== SULT1A3 (Sulfotransferase), Sus scrofa ==

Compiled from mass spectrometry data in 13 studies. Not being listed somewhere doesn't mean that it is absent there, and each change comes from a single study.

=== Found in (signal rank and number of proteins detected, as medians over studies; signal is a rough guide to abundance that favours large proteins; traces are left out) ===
* lung; rank 360 of 2800 (2 studies, 240 to 480)
* endometrium; rank 590 of 5100 (1 study)
* liver; rank 740 of 3700 (2 studies, 360 to 1100)
* lung lower lobe; rank 840 of 3200 (1 study)
* lung upper lobe; rank 870 of 2900 (1 study)
* lung; rank 1100 of 4200 (2 studies, 710 to 1600)
* airway leukocytes; rank 880 of 2400 (1 study)
* skeletal muscle; rank 1300 of 3000 (1 study)
* breast; rank 1200 of 2200 (1 study)
* left atrium; rank 3500 of 5200 (1 study)
* pancreas; rank 4500 of 6900 (1 study)

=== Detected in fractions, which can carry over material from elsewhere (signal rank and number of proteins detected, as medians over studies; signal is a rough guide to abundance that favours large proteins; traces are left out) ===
* liver, cytosol; rank 360 of 1300 (1 study)
* liver, microsomes; rank 490 of 1800 (1 study)